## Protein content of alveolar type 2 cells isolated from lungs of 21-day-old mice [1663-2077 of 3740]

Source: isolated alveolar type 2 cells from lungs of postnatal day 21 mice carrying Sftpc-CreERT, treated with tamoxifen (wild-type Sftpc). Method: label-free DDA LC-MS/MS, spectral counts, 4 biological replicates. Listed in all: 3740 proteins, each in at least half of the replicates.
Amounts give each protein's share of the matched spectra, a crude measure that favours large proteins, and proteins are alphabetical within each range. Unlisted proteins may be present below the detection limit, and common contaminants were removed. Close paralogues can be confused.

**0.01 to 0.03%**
gene_name	protein
Aarsd1	Alanyl-tRNA editing protein Aarsd1
Abi1	Abl interactor 1
Acbd3	Golgi resident protein GCP60
Acot2	Acyl-coenzyme A thioesterase 2, mitochondrial
Acyp1	Acylphosphatase-1
Adam10	Disintegrin and metalloproteinase domain-containing protein 10
Adnp	Activity-dependent neuroprotector homeobox protein
Adprs	ADP-ribosylhydrolase ARH3
Aimp2	Aminoacyl tRNA synthase complex-interacting multifunctional protein 2
Akap8	A-kinase anchor protein 8
Akap9	A-kinase anchor protein 9
Akt2	RAC-beta serine/threonine-protein kinase
Alg2	Alpha-1,3/1,6-mannosyltransferase ALG2
Alg5	Dolichyl-phosphate beta-glucosyltransferase
Arf4	ADP-ribosylation factor 4
Arf6	ADP-ribosylation factor 6
Arhgap17	Rho GTPase-activating protein 17
Arhgap18	Rho GTPase-activating protein 18
Arpc5	Actin-related protein 2/3 complex subunit 5
Arpin	Arpin
Arrb1	Beta-arrestin-1
As3mt	Arsenite methyltransferase
Asah1	Acid ceramidase
Aspscr1	Tether containing UBX domain for GLUT4
Atg7	Ubiquitin-like modifier-activating enzyme ATG7
Atl2	Atlastin-2
Atp5f1d	ATP synthase F(1) complex subunit delta, mitochondrial
Atp5mf	ATP synthase F(0) complex subunit f, mitochondrial
Atp6v1c2	V-type proton ATPase subunit C 2
Atp6v1d	V-type proton ATPase subunit D
Atp6v1g1	V-type proton ATPase subunit G 1
Bckdhb	2-oxoisovalerate dehydrogenase subunit beta, mitochondrial
Brd4	Bromodomain-containing protein 4
Btf3l4	Transcription factor BTF3 homolog 4
Bud31	Protein BUD31 homolog
Carmil1	F-actin-uncapping protein LRRC16A
Cast	Calpastatin
Ccdc22	Coiled-coil domain-containing protein 22
Ccdc39	Coiled-coil domain-containing protein 39
Ccdc93	Coiled-coil domain-containing protein 93
Cd34	Hematopoietic progenitor cell antigen CD34
Cd74	H-2 class II histocompatibility antigen gamma chain
Cdc23	Cell division cycle protein 23 homolog
Cdk5rap3	CDK5 regulatory subunit-associated protein 3
Cdkn1b	Cyclin-dependent kinase inhibitor 1B
Cdkn2aip	CDKN2A-interacting protein
Cep128	Centrosomal protein of 128 kDa
Cep131	Centrosomal protein of 131 kDa
Cep83	Centrosomal protein of 83 kDa
Ces1e	Carboxylesterase 1E
Cetn3	Centrin-3
Cfap57	Cilia- and flagella-associated protein 57
Cfl2	Cofilin-2
Chchd2	Coiled-coil-helix-coiled-coil-helix domain-containing protein 2
Cherp	Calcium homeostasis endoplasmic reticulum protein
Chmp2a	Charged multivesicular body protein 2a
Chmp2b	Charged multivesicular body protein 2b
Cldn3	Claudin-3
Clpx	ATP-dependent clpX-like chaperone, mitochondrial
Clta	Clathrin light chain A
Cluap1	Clusterin-associated protein 1
Cnn3	Calponin-3
Coa3	Cytochrome c oxidase assembly factor 3 homolog, mitochondrial
Col6a1	Collagen alpha-1(VI) chain
Cops5	COP9 signalosome complex subunit 5
Cops7a	COP9 signalosome complex subunit 7a
Copz1	Coatomer subunit zeta-1
Coq9	Ubiquinone biosynthesis protein COQ9, mitochondrial
Cpm	Carboxypeptidase M
Crip1	Cysteine-rich protein 1
Csnk2b	Casein kinase II subunit beta
Cstf3	Cleavage stimulation factor subunit 3
Ctbp2	C-terminal-binding protein 2
Ctcf	Transcriptional repressor CTCF
Ctsc	Dipeptidyl peptidase 1
Cutc	Copper homeostasis protein cutC homolog
Cxadr	Coxsackievirus and adenovirus receptor homolog
Cygb	Cytoglobin
Cyp20a1	Cytochrome P450 20A1
Cyp39a1	24-hydroxycholesterol 7-alpha-hydroxylase
Czib	CXXC motif containing zinc binding protein
Dcaf8	DDB1- and CUL4-associated factor 8
Dcakd	Dephospho-CoA kinase domain-containing protein
Dctn4	Dynactin subunit 4
Dglucy	D-glutamate cyclase, mitochondrial
Dhrs3	Short-chain dehydrogenase/reductase 3
Dhx29	ATP-dependent RNA helicase DHX29
Dhx30	ATP-dependent RNA helicase DHX30
Dipk2a	Divergent protein kinase domain 2A
Dmd	Dystrophin
Dnai2	Dynein axonemal intermediate chain 2
Dnaja3	DnaJ homolog subfamily A member 3, mitochondrial
Dnajc11	DnaJ homolog subfamily C member 11
Dpep1	Dipeptidase 1
Dpm1	Dolichol-phosphate mannosyltransferase subunit 1
Eefsec	Selenocysteine-specific elongation factor
Eif1a	Eukaryotic translation initiation factor 1A
Eif3g	Eukaryotic translation initiation factor 3 subunit G
Eif4a2	Eukaryotic initiation factor 4A-II
Eif4e	Eukaryotic translation initiation factor 4E
Eif5b	Eukaryotic translation initiation factor 5B
Eif6	Eukaryotic translation initiation factor 6
Elmod2	ELMO domain-containing protein 2
Elp2	Elongator complex protein 2
Emc8	ER membrane protein complex subunit 8
Eml1	Echinoderm microtubule-associated protein-like 1
Endod1	Endonuclease domain-containing 1 protein
Eogt	EGF domain-specific O-linked N-acetylglucosamine transferase
Epb41	Protein 4.1
Epcam	Epithelial cell adhesion molecule
Epdr1	Mammalian ependymin-related protein 1
Epm2aip1	EPM2A-interacting protein 1
Eps15l1	Epidermal growth factor receptor substrate 15-like 1
Eps8	Epidermal growth factor receptor kinase substrate 8
Eps8l2	Epidermal growth factor receptor kinase substrate 8-like protein 2
Erbin	Erbin
Ero1a	ERO1-like protein alpha
Faah	Fatty-acid amide hydrolase 1
Fahd2a	Oxaloacetate tautomerase Fahd2a, mitochondrial
Fam136a	Protein FAM136A
Fdx1	Adrenodoxin, mitochondrial
Fdxr	NADPH:adrenodoxin oxidoreductase, mitochondrial
Fech	Ferrochelatase, mitochondrial
Fis1	Mitochondrial fission 1 protein
Fkbp1a	Peptidyl-prolyl cis-trans isomerase FKBP1A
Fkbp8	Peptidyl-prolyl cis-trans isomerase FKBP8
Fxr1	RNA-binding protein FXR1
G3bp2	Ras GTPase-activating protein-binding protein 2
Gaa	Lysosomal alpha-glucosidase
gag-pro-pol	Gag-Pol polyprotein
Gale	UDP-glucose 4-epimerase
Galk2	N-acetylgalactosamine kinase
Gcdh	Glutaryl-CoA dehydrogenase, mitochondrial
Get3	ATPase GET3
Gipc2	PDZ domain-containing protein GIPC2
Git1	ARF GTPase-activating protein GIT1
Glrx	Glutaredoxin-1
Gls	Glutaminase kidney isoform, mitochondrial
Gm6793	Heterogeneous nuclear ribonucleoprotein A3
Gmds	GDP-mannose 4,6 dehydratase
Gmfb	Glia maturation factor beta
Gna13	Guanine nucleotide-binding protein subunit alpha-13
Gng5	Guanine nucleotide-binding protein G(I)/G(S)/G(O) subunit gamma-5
Gns	N-acetylglucosamine-6-sulfatase
Gpx2	Glutathione peroxidase 2
Gpx7	Glutathione peroxidase 7
Gtf3c1	General transcription factor 3C polypeptide 1
Gtpbp1	GTP-binding protein 1
Hebp1	Heme-binding protein 1
Herc4	Probable E3 ubiquitin-protein ligase HERC4
Hint2	Adenosine 5'-monophosphoramidase HINT2
Hmgcl	Hydroxymethylglutaryl-CoA lyase, mitochondrial
Hnrnph3	Heterogeneous nuclear ribonucleoprotein H3
Ifi47	GTP-binding protein
Ift22	Intraflagellar transport protein 22 homolog
Ift52	Intraflagellar transport protein 52 homolog
Ik	Protein Red
Ilvbl	2-hydroxyacyl-CoA lyase 2
Inpp5b	Type II inositol 1,4,5-trisphosphate 5-phosphatase
Ipo7	Importin-7
Irgm1	Immunity-related GTPase family M protein 1
Isyna1	Inositol-3-phosphate synthase 1
Itln4	Putative intelectin 4
Kctd12	BTB/POZ domain-containing protein KCTD12
Kyat1	Kynurenine--oxoglutarate transaminase 1
L3hypdh	Trans-L-3-hydroxyproline dehydratase
Lamp1	Lysosome-associated membrane glycoprotein 1
Larp4b	La-related protein 4B
Lgals9	Galectin-9
Lig3	DNA ligase 3
Llgl2	LLGL scribble cell polarity complex component 2
Lpcat3	Lysophospholipid acyltransferase 5
Lrrk2	Leucine-rich repeat serine/threonine-protein kinase 2
Lsm4	U6 snRNA-associated Sm-like protein LSm4
Lsm6	U6 snRNA-associated Sm-like protein LSm6
Ltf	Lactotransferrin
Lypla1	Acyl-protein thioesterase 1
Lyplal1	Lysophospholipase-like protein 1
Lzic	Protein LZIC
Macrod1	ADP-ribose glycohydrolase MACROD1
Map2k2	Dual specificity mitogen-activated protein kinase kinase 2
Map7	Ensconsin
Mark2	Serine/threonine-protein kinase MARK2
Mat1a	S-adenosylmethionine synthase isoform type-1
Mat2b	Methionine adenosyltransferase 2 subunit beta
Mecr	Enoyl-[acyl-carrier-protein] reductase, mitochondrial
Mesd	LRP chaperone MESD
Metap1	Methionine aminopeptidase 1
Mettl26	Methyltransferase-like 26
Mgst3	Glutathione S-transferase 3, mitochondrial
Mlf1	Myeloid leukemia factor 1
Mmaa	Methylmalonic aciduria type A homolog, mitochondrial
Mmab	Corrinoid adenosyltransferase MMAB
Mob4	MOB-like protein phocein
Mrpl12	Large ribosomal subunit protein bL12m
Mthfsl	5-formyltetrahydrofolate cyclo-ligase
Mtx2	Metaxin-2
Myadm	Myeloid-associated differentiation marker
Mydgf	Myeloid-derived growth factor
Nckap1	Nck-associated protein 1
Ndufa4	Cytochrome c oxidase subunit NDUFA4
Ndufa5	NADH dehydrogenase [ubiquinone] 1 alpha subcomplex subunit 5
Ndufb3	NADH dehydrogenase [ubiquinone] 1 beta subcomplex subunit 3
Ndufs3	NADH dehydrogenase [ubiquinone] iron-sulfur protein 3, mitochondrial
Ndufs4	NADH dehydrogenase [ubiquinone] iron-sulfur protein 4, mitochondrial
Ndufs5	NADH dehydrogenase [ubiquinone] iron-sulfur protein 5
Ndufs6	NADH dehydrogenase [ubiquinone] iron-sulfur protein 6, mitochondrial
Ndufs8	NADH dehydrogenase [ubiquinone] iron-sulfur protein 8, mitochondrial
Nenf	Neudesin
Nfix	Nuclear factor 1 X-type
Ngly1	Peptide-N(4)-(N-acetyl-beta-glucosaminyl)asparagine amidase
Nhlrc2	NHL repeat-containing protein 2
Nln	Neurolysin, mitochondrial
Nlrx1	NLR family member X1
Nme9	Thioredoxin domain-containing protein 6
Nmt1	Glycylpeptide N-tetradecanoyltransferase 1
Nolc1	Nucleolar and coiled-body phosphoprotein 1
Nploc4	Nuclear protein localization protein 4 homolog
Npnt	Nephronectin
Nr3c1	Glucocorticoid receptor
Nsun2	RNA cytosine C(5)-methyltransferase NSUN2
Nt5c	5'(3')-deoxyribonucleotidase, cytosolic type
Nub1	NEDD8 ultimate buster 1
Nucks1	Nuclear ubiquitous casein and cyclin-dependent kinase substrate 1
Nudt14	Uridine diphosphate glucose pyrophosphatase NUDT14
Nudt2	Bis(5'-nucleosyl)-tetraphosphatase [asymmetrical]
Nup107	Nuclear pore complex protein Nup107
Nup133	Nuclear pore complex protein Nup133
Nup210	Nuclear pore membrane glycoprotein 210
Nup214	Nuclear pore complex protein Nup214
Nup35	Nucleoporin NUP35
Nup37	Nucleoporin Nup37
Nup54	Nuclear pore complex protein Nup54
Ociad2	OCIA domain-containing protein 2
Osbpl6	Oxysterol-binding protein-related protein 6
Oxsm	3-oxoacyl-[acyl-carrier-protein] synthase, mitochondrial
Pafah1b2	Platelet-activating factor acetylhydrolase IB subunit alpha2
Pafah2	Platelet-activating factor acetylhydrolase 2, cytoplasmic
Pbld2	Phenazine biosynthesis-like domain-containing protein 2
Pcbp2	Poly(rC)-binding protein 2
Pcnp	PEST proteolytic signal-containing nuclear protein
Pdap1	28 kDa heat- and acid-stable phosphoprotein
Pdcd10	Programmed cell death protein 10
Pdcd4	Programmed cell death protein 4
Pdcd5	Programmed cell death protein 5
Pdia5	Protein disulfide-isomerase A5
Pdk3	[Pyruvate dehydrogenase (acetyl-transferring)] kinase isozyme 3, mitochondrial
Pds5a	Sister chromatid cohesion protein PDS5 homolog A
Pfdn1	Prefoldin subunit 1
Pfdn2	Prefoldin subunit 2
Pfdn6	Prefoldin subunit 6
Pfn2	Profilin-2
Pgp	Glycerol-3-phosphate phosphatase
Phf5a	PHD finger-like domain-containing protein 5A
Phpt1	14 kDa phosphohistidine phosphatase
Pi4ka	Phosphatidylinositol 4-kinase alpha
Pigs	GPI-anchor transamidase component PIGS
Pitpnb	Phosphatidylinositol transfer protein beta isoform
Pkp2	Plakophilin-2
Plpbp	Pyridoxal phosphate homeostasis protein
Plrg1	Pleiotropic regulator 1
Pmm2	Phosphomannomutase 2
Poc5	Centrosomal protein POC5
Ppil1	Peptidyl-prolyl cis-trans isomerase-like 1
Ppm1b	Protein phosphatase 1B
Ppox	Protoporphyrinogen oxidase
Ppp2r2a	Serine/threonine-protein phosphatase 2A 55 kDa regulatory subunit B alpha isoform
Ppp2r5d	Serine/threonine-protein phosphatase 2A 56 kDa regulatory subunit
Pqbp1	Polyglutamine-binding protein 1
Prkaa1	5'-AMP-activated protein kinase catalytic subunit alpha-1
Prkag1	5'-AMP-activated protein kinase subunit gamma-1
Prkar2a	cAMP-dependent protein kinase type II-alpha regulatory subunit
Prkar2b	cAMP-dependent protein kinase type II-beta regulatory subunit
Prkcd	Protein kinase C delta type
Prpf31	U4/U6 small nuclear ribonucleoprotein Prp31
Prrc2c	Protein PRRC2C
Psat1	Phosphoserine aminotransferase
Psmb7	Proteasome subunit beta type-7
Psmd14	26S proteasome non-ATPase regulatory subunit 14
Ptgr2	Prostaglandin reductase 2
Ptk7	Inactive tyrosine-protein kinase 7
Ptpa	Serine/threonine-protein phosphatase 2A activator
Ptpn23	Tyrosine-protein phosphatase non-receptor type 23
Q91Z58	Uncharacterized protein C6orf132 homolog
QNG1	Queuosine 5'-phosphate N-glycosylase/hydrolase
Qsox1	Sulfhydryl oxidase 1
Rab10	Ras-related protein Rab-10
Rab21	Ras-related protein Rab-21
Rab25	Ras-related protein Rab-25
Rab35	Ras-related protein Rab-35
Rab5b	Ras-related protein Rab-5B
Rabep2	Rab GTPase-binding effector protein 2
Rabgap1	Rab GTPase-activating protein 1
Rae1	mRNA export factor
Raver1	Ribonucleoprotein PTB-binding 1
Rbbp9	Serine hydrolase RBBP9
Rbm10	RNA-binding protein 10
Rbm47	RNA-binding protein 47
Rbm8a	RNA-binding protein 8A
Rdh11	Retinol dehydrogenase 11
Rdh14	Retinol dehydrogenase 14
Reep5	Receptor expression-enhancing protein 5
Rer1	Protein RER1
Rexo2	Oligoribonuclease, mitochondrial
Rfk	Riboflavin kinase
Rhog	Rho-related GTP-binding protein RhoG
Rida	2-iminobutanoate/2-iminopropanoate deaminase
Rmdn1	Regulator of microtubule dynamics protein 1
Rnf213	E3 ubiquitin-protein ligase RNF213
Ropn1l	Ropporin-1-like protein
Rpa1	Replication protein A 70 kDa DNA-binding subunit
Rps15	Small ribosomal subunit protein uS19
Rps23	Small ribosomal subunit protein uS12
Rps28	Small ribosomal subunit protein eS28
Rps29	Small ribosomal subunit protein uS14
Rps6ka4	Ribosomal protein S6 kinase alpha-4
Rras	Ras-related protein R-Ras
Rsph1	Radial spoke head 1 homolog
Rsph3a	Radial spoke head protein 3 homolog A
Rsph4a	Radial spoke head protein 4 homolog A
Rtn3	Reticulon-3
Rtn4	Reticulon-4
S100a10	Protein S100-A10
S100a6	Protein S100-A6
Sap18b	Histone deacetylase complex subunit SAP18
Scamp3	Secretory carrier-associated membrane protein 3
Scgb3a1	Secretoglobin family 3A member 1
Scrn2	Secernin-2
Sdhc	Succinate dehydrogenase cytochrome b560 subunit, mitochondrial
Sec13	Protein SEC13 homolog
Sec16a	Protein transport protein Sec16A
Sec23ip	SEC23-interacting protein
Sec61b	Protein transport protein Sec61 subunit beta
Sec63	Translocation protein SEC63 homolog
Selenos	Selenoprotein S
Sephs1	Selenide, water dikinase 1
Set	Protein SET
Sh3gl1	Endophilin-A2
Slc1a5	Neutral amino acid transporter B(0)
Slc25a24	Mitochondrial adenyl nucleotide antiporter SLC25A24
Slc27a1	Long-chain fatty acid transport protein 1
Slc39a4	Zinc transporter ZIP4
Slc44a2	Choline transporter-like protein 2
Smarca2	SWI/SNF-related matrix-associated actin-dependent regulator of chromatin subfamily A member 2
Smarcd2	SWI/SNF-related matrix-associated actin-dependent regulator of chromatin subfamily D member 2
Smarce1	SWI/SNF-related matrix-associated actin-dependent regulator of chromatin subfamily E member 1
Smchd1	Structural maintenance of chromosomes flexible hinge domain-containing protein 1
Smtn	Smoothelin
Snrnp40	U5 small nuclear ribonucleoprotein 40 kDa protein
Snrpa1	U2 small nuclear ribonucleoprotein A'
Snrpd1	Small nuclear ribonucleoprotein Sm D1
Snx12	Sorting nexin-12
Sorl1	Sortilin-related receptor
Spag9	C-Jun-amino-terminal kinase-interacting protein 4
Sptlc2	Serine palmitoyltransferase 2
Srsf10	Serine/arginine-rich splicing factor 10
Srsf3	Serine/arginine-rich splicing factor 3
Stag2	Cohesin subunit SA-2
Stk4	Serine/threonine-protein kinase 4
Stoml2	Stomatin-like protein 2, mitochondrial
Strn4	Striatin-4
Stx17	Syntaxin-17
Stx7	Syntaxin-7
Sult1d1	Sulfotransferase 1 family member D1
Sumo1	Small ubiquitin-related modifier 1
Sumo2	Small ubiquitin-related modifier 2
Suox	Sulfite oxidase, mitochondrial
Supt6h	Transcription elongation factor SPT6
Susd2	Sushi domain-containing protein 2
Syap1	Synapse-associated protein 1
Tbcb	Tubulin-folding cofactor B
Tbcd	Tubulin-specific chaperone D
Tekt1	Tektin-1
Tekt2	Tektin-2
Tekt4	Tektin-4
Tes	Testin
Tfg	TFG protein
Tgfb1i1	Transforming growth factor beta-1-induced transcript 1 protein
Thumpd1	THUMP domain-containing protein 1
Timm9	Mitochondrial import inner membrane translocase subunit Tim9
Tmco1	Calcium load-activated calcium channel
Tmed2	Transmembrane emp24 domain-containing protein 2
Tmed9	Transmembrane emp24 domain-containing protein 9
Tmem11	Transmembrane protein 11, mitochondrial
Tmx1	Thioredoxin-related transmembrane protein 1
Tnpo2	Transportin-2
Tnpo3	Transportin-3
Tomm40	Mitochondrial import receptor subunit TOM40 homolog
Tor3a	Torsin-3A
Tpm3	Tropomyosin alpha-3 chain
Ttll12	Tubulin--tyrosine ligase-like protein 12
Txndc17	Thioredoxin domain-containing protein 17
Txnrd2	Thioredoxin reductase 2, mitochondrial
Ube2v1	Ubiquitin-conjugating enzyme E2 variant 1
Ube2z	Ubiquitin-conjugating enzyme E2 Z
Ube3a	Ubiquitin-protein ligase E3A
Uchl1	Ubiquitin carboxyl-terminal hydrolase isozyme L1
Uchl5	Ubiquitin carboxyl-terminal hydrolase isozyme L5
Uqcrh	Cytochrome b-c1 complex subunit 6, mitochondrial
Usp10	Ubiquitin carboxyl-terminal hydrolase 10
Usp39	Ubiquitin carboxyl-terminal hydrolase 39
Vamp3	Vesicle-associated membrane protein 3
Vnn1	Pantetheinase
Vps45	Vacuolar protein sorting-associated protein 45
Vrk3	Serine/threonine-protein kinase VRK3
Wasl	Actin nucleation-promoting factor WASL
Wdr19	WD repeat-containing protein 19
Wdr35	WD repeat-containing protein 35
Wnk1	Serine/threonine-protein kinase WNK1
Xpnpep1	Xaa-Pro aminopeptidase 1
Zc2hc1a	Zinc finger C2HC domain-containing protein 1A
Zc3hav1	Zinc finger CCCH-type antiviral protein 1
Znf326	DBIRD complex subunit ZNF326
Znf512	Zinc finger protein 512
Zranb2	Zinc finger Ran-binding domain-containing protein 2